# SCN4B – Sodium channel regulatory subunit beta-4, Homo sapiens

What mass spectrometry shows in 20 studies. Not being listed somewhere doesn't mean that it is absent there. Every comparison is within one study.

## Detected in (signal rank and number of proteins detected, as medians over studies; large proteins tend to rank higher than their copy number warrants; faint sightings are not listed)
* cerebrospinal fluid	#770 of 1200 (5 studies, 600 to 1000)
* substantia nigra	#2100 of 5000 (2 studies, 1800 to 2400)
* cerebral cortex	#2600 of 5500 (3 studies, 2200 to 3400)
* brainstem	#2400 of 4000 (1 study)
* prefrontal cortex	#3600 of 8500 (1 study)
* differentiated neural progenitor cells	#3300 of 5900 (1 study)

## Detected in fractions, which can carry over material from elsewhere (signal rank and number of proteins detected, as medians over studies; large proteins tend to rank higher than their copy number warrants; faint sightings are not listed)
* brain white matter, myelin	#990 of 4600 (1 study)

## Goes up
* 10-week cortical organoids differentiated from human induced pluripotent stem cells vs human induced pluripotent stem cells (UCLiOO017-A-1 line); cortical organoids (IDMA medium) vs undifferentiated iPSCs: quantified only in IDMA organoid (n=3)
* frontal cortex tissue homogenates from human donors; cerebral amyloid angiopathy vs non-demented controls (Braak 0-3): 1.7-fold (n=5)
* human GSC456 glioblastoma stem cells; YRDC knockdown vs control knockdown, both in high threonine medium: 1.4-fold (n=4)

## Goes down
* human hiPSC-derived Ngn2-induced neurons vs human hiPSCs; Ngn2-induced neurons (18 days) vs hiPSCs: 5.6-fold (n=2)
* early-stage non-small cell lung cancer tumours; large cell carcinoma vs adenocarcinoma: 1.5-fold (n=22)
* human U251 glioblastoma cells under continuous temozolomide treatment; temozolomide for 6 days vs untreated: 2.8-fold (n=5)
* human U251 glioblastoma cells under continuous temozolomide treatment; temozolomide for 10 days vs untreated: 2.5-fold (n=5)
* human U251 glioblastoma cells under continuous temozolomide treatment; temozolomide for 13 days vs untreated: 1.8-fold (n=5)
* human U251 glioblastoma cells under continuous temozolomide treatment; temozolomide for 21 days vs untreated: 3.4-fold (n=5)